**Mus musculus Vezf1 Vascular endothelial zinc finger 1 [Q5SXC4]**

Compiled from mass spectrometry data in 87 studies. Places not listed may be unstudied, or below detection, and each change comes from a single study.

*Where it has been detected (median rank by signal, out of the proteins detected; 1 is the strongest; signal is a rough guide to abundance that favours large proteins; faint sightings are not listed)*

  Hepa 1-6 cells | #1100 of 4500 (1 study)
  blood myeloid cells | #1400 of 6000 (1 study)
  neural stem cells | #1600 of 3400 (1 study)
  bone marrow inflammatory monocytes | #2300 of 6700 (1 study)
  CD4+ T cells | #2400 of 7200 (4 studies, 2200 to 4100)
  hepatoma cells | #2700 of 8600 (1 study)
  preMegE bone marrow progenitors | #1900 of 4200 (1 study)
  embryonic cerebral cortex | #2300 of 5300 (1 study)
  mast cells | #2700 of 6600 (1 study)
  naive CD8+ T cells | #2400 of 4700 (2 studies, 2200 to 2500)
  pancreatic epithelial cells | #2600 of 5400 (1 study)
  NSC-34 cells | #2800 of 6300 (1 study)
  T cells | #2800 of 6100 (1 study)
  retina | #2400 of 4600 (2 studies, 2000 to 2900)
  preCFU-E bone marrow progenitors | #2400 of 4400 (1 study)
  C2C12 cells | #3100 of 7200 (1 study)
  microglia | #2900 of 6300 (3 studies, 1200 to 4100)
  Ba/F3 cells | #2800 of 5700 (1 study)
  hematopoietic progenitor cells | #3000 of 6600 (1 study)
  glomerular endothelial cells | #2400 of 4000 (1 study)
  neural progenitor cells | #3000 of 6300 (1 study)
  spinal cord stem cell cultures | #2600 of 4900 (1 study)
  kidney glomerulus | #3600 of 8800 (1 study)
  spleen B cells | #2900 of 5900 (2 studies, 2500 to 3300)
  blood progenitor cells | #3500 of 8300 (1 study)
  lymph node T cells | #3300 of 7000 (1 study)
  cortical neurons | #3100 of 6000 (1 study)
  retinal progenitor cells | #2800 of 4700 (1 study)
  Th17 cells | #3200 of 6000 (1 study)
  Th2 cells | #3500 of 7200 (2 studies, 1900 to 5000)
  alveolar type 2 cells | #2500 of 3700 (1 study)
  MH22a cells | #3300 of 6300 (1 study)
  blood basophils | #2600 of 3700 (1 study)
  bone marrow monocytes | #2700 of 4100 (1 study)
  spinal cord neural stem cells | #3200 of 5400 (1 study)
  CD8+ T cells | #3800 of 7400 (4 studies, 3300 to 5100)
  quadriceps muscle | #2800 of 4000 (1 study)
  primary myoblasts | #3400 of 6000 (1 study)
  AML cells | #3400 of 5600 (1 study)
  pancreatic cancer cells | #3800 of 7100 (1 study)
  lung | #3900 of 7100 (4 studies, 2000 to 5100)
  anterior presomitic mesoderm | #4000 of 7500 (1 study)
  B cells | #3800 of 6800 (2 studies, 2600 to 5000)
  spleen | #4100 of 7900 (4 studies, 2800 to 4500)
  astrocytes | #3800 of 6200 (1 study)
  heart | #3700 of 6000 (2 studies, 3000 to 4400)
  somites | #4300 of 7500 (1 study)
  bone marrow-derived macrophages | #4000 of 6300 (2 studies, 3900 to 4200)
  thoracic aorta | #4500 of 7900 (1 study)
  activated B cells | #4500 of 7800 (2 studies, 4200 to 4800)
  brain | #4200 of 6800 (2 studies, 3100 to 5300)
  kidney | #4600 of 8100 (2 studies, 3700 to 5500)
  ML-1 cells | #4300 of 7000 (1 study)
  embryonic fibroblasts | #4300 of 6900 (3 studies, 1600 to 4500)
  lung fibroblasts | #4400 of 7100 (1 study)
  embryonic stem cells | #4500 of 7200 (1 study)
  posterior presomitic mesoderm | #4500 of 7400 (1 study)
  thymus | #4800 of 8000 (1 study)
  hypothalamus | #4400 of 6300 (1 study)
  liver sinusoidal endothelial cells | #4500 of 6500 (1 study)
  pancreas | #5000 of 7900 (1 study)
  fibroblasts | #5000 of 7900 (1 study)
  IMG microglial cells | #5000 of 7700 (2 studies, 4900 to 5000)
  glomeruli | #6000 of 9700 (1 study)

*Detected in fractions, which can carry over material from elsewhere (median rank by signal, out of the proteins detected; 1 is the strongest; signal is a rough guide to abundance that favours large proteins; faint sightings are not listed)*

  C2C12 cells, nucleus | #930 of 5800 (1 study)
  embryonic stem cells, chromatin | #1900 of 7900 (1 study)

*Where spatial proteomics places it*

  nucleus, including nuclear pore complex | cortical neurons
  nucleus | liver

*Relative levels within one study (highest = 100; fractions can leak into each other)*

  cerebellum 100, tectum 42, olfactory bulb 41, striatum 40, down to frontal cortex 25

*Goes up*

  rapamycin vs no rapamycin, both with anti-IgM + anti-CD40 + IL-4 — primary B cells from mouse lymph nodes, activated in culture — 2.6x (n=3)
  CYLD-deficient vs wild-type, day 4 of reprogramming — mouse embryonic fibroblasts and early iPSC colonies during reprogramming with Yamanaka factors — 2.1x (n=3)
  72 h vs 0 h — mouse embryonic stem cell-derived gastruloids — 2.8x (n=3)
  96 h vs 0 h — mouse embryonic stem cell-derived gastruloids — 3x (n=3)
  120 h vs 0 h — mouse embryonic stem cell-derived gastruloids — 2.2x (n=3)
  low arginine vs normal arginine medium, both with GCN2iB — mouse MBEC4 brain microvascular endothelial cells — 1.5x (n=3)

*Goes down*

  LPS + IL-4 stimulation vs naive — primary B cells from mouse lymph nodes, activated in culture — 5.4x (n=3)
  activated vs naive — primary B cells from mouse lymph nodes — 3x (n=3)
  LPS and IL-4 (24 h) vs naive — CD19+ B cells sorted from lymph nodes of adult C57BL/6 mice — 2x (n=3)
  anti-IgM (40 h) vs naive — B cells purified from lymph nodes of adult C57BL/6 mice — 2.1x (n=3)
  anti-IgM + anti-CD40 (40 h) vs naive — B cells purified from lymph nodes of adult C57BL/6 mice — 2.8x (n=3)
  anti-IgM + anti-CD40 + IL-4 (40 h) vs naive — B cells purified from lymph nodes of adult C57BL/6 mice — 2.8x (n=3)
  anti-IgM + IL-4 (40 h) vs naive — B cells purified from lymph nodes of adult C57BL/6 mice — 2x (n=3)
  CD3/CD28 stimulation for 48 h vs not stimulated, Foxk1 knockout — CD8+ T cells from wild-type mice — 2.3x (n=4)
  48 h vs 0 h — mouse embryonic stem cell-derived gastruloids — 1.6x (n=3)
  4 weeks vs 1 week of age — kidney of C57BL/6J mice — 1.6x (n=10)
  32 °C vs 37 °C, both in 350 mOsm/l medium — quiescent primary lung fibroblasts from mice, grown to confluence in culture — 1.5x (n=2)
  rd10 retinal degeneration vs wild type — retinas of young adult C57BL/6J mice raised in the dark until P28 then in cyclic light — 1.5x (n=6)

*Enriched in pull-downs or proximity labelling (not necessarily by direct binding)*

  HA-IKZF1 wild-type pull-down vs control cells pull-down — anti-HA pull-downs from mouse B3 pre-B cells — quantified only in IKZF1 wild type (n=3)
  Biotin-pd7SK pull-down vs scrambled Biotin-scr control — streptavidin pull-downs with biotinylated RNA oligonucleotides from lysate of mouse NSC-34 cells — quantified only in 7SK pull-down (n=3)

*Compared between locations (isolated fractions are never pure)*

  cerebellum vs frontal cortex — Mus musculus — 3.5x higher (n=8)
  kidney vs liver, ZT4 — Mus musculus nuclear extract — 1.6x higher (n=3)
  kidney vs liver, ZT7 — Mus musculus nuclear extract — 2.4x higher (n=3)
  lung vs liver, ZT7 — Mus musculus nuclear extract — 2.1x higher (n=3)
  lung vs liver, ZT10 — Mus musculus nuclear extract — 2.4x higher (n=3)
  podocytes vs endothelial cells — Mus musculus — 3.2x lower (n=5)